rbsB (Ribose ABC transporter, periplasmic ribose-binding subunit), Pseudomonas putida

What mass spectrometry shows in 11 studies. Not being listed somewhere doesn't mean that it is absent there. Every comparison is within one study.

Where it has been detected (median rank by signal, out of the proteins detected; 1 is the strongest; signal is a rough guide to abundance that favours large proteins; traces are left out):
cultured cells	#790 of 2100 (11 studies, middle half 520 to 1000)

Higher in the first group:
CRISPRi of PP_0813, PP_0814 vs control strain — Pseudomonas putida KT2440 isoprenol-producing CRISPRi strains — 1.7× (n=3)
CRISPRi PP_0368+PP_0528+PP_0812 vs control strain — Pseudomonas putida KT2440 CRISPRi strains engineered for isoprenol production — 1.8× (n=3)
CRISPRi PP_0368+PP_0812+PP_0814 vs control strain — Pseudomonas putida KT2440 CRISPRi strains engineered for isoprenol production — 2× (n=3)

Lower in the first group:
L-malate added to D-alanine vs D-alanine alone — engineered Pseudomonas putida KT2440 strain grown in M9 minimal medium — 3× (n=3)
p-coumarate added to D-alanine and L-malate vs D-alanine and L-malate alone — engineered Pseudomonas putida KT2440 strain grown in M9 minimal medium — 6.5× (n=3)
isoprenol vs no isoprenol — Pseudomonas putida KT2440 strain HGL0500 cultured in M9 glucose medium — 1.6× (n=3)
isoprenol vs no isoprenol — Pseudomonas putida KT2440 strain HGL0638 cultured in M9 glucose medium — 2.3× (n=3)
isoprenol vs no isoprenol — Pseudomonas putida KT2440 strain HGL0640 cultured in M9 glucose medium — 1.8× (n=3)
glucose with acetate vs glucose alone — Pseudomonas putida KT2440 wild-type strain cultures — 3.1× (n=3)
24 h vs 8 h in deepwell plates — Pseudomonas putida KT2440 engineered strain 2595 — 9.5× (n=3)
48 h vs 8 h in deepwell plates — Pseudomonas putida KT2440 engineered strain 2595 — quantified only in deepwell 8 h (n=3)
CRISPRi of PP_0812, PP_0815 vs control strain — Pseudomonas putida KT2440 isoprenol-producing CRISPRi strains — 1.9× (n=3)
CRISPRi PP_0368+PP_0437 vs control strain — Pseudomonas putida KT2440 CRISPRi strains engineered for isoprenol production — 2.6× (n=3)
CRISPRi PP_0751+PP_4192 vs control strain — Pseudomonas putida KT2440 CRISPRi strains engineered for isoprenol production — 3.8× (n=3)
CRISPRi PP_0813+PP_0814+PP_0815 vs control strain — Pseudomonas putida KT2440 CRISPRi strains engineered for isoprenol production — 2× (n=3)
0.5 uM PQQ vs DMSO, start-phase culture — Pseudomonas putida KT2440 cells — 1.5× (n=4)
50 uM PQQ vs DMSO, start-phase culture — Pseudomonas putida KT2440 cells — 2.1× (n=4)

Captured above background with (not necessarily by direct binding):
PQQ6 probe vs native PQQ — Pseudomonas putida KT2440 cells labeled in situ and enriched on streptavidin — 2.3× (n=4)
PQQ2 probe vs native PQQ — Pseudomonas putida KT2440 cells labeled in situ and enriched on streptavidin — 7.8× (n=4)
PQQ4 probe vs native PQQ — Pseudomonas putida KT2440 cells labeled in situ and enriched on streptavidin — 7.2× (n=4)